Title: Rattus norvegicus A disintegrin and metalloproteinase with thrombospondin motifs 1 (Adamts1)

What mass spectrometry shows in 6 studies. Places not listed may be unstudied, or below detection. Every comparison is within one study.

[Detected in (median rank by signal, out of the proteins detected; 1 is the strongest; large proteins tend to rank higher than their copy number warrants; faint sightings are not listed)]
- cerebrospinal fluid | no. 370 of 730 (2 studies, 310 to 420)
- bone marrow mesenchymal stromal cells | no. 2200 of 7300 (1 study)

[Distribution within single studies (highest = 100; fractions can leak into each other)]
- microvascular fragment spheroids 100, angiotumoroids 14

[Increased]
- NHE6 knockout vs wild type — hippocampus of 8.5-month-old male rats — 1.9-fold (n=7)
- 3 h after oleic acid vs before treatment — lung tissue of rats — 2.2-fold (n=3)

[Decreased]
- angiotumoroid (tumor cells plus microvascular fragments) vs microvascular fragment spheroid — angiotumoroids of primary rat breast tumor cells co-cultured with adipose-derived microvascular fragments in low-attachment culture vs spheroids of rat adipose-derived microvascular fragments grown in low-attachment culture — 7.1-fold (n=4)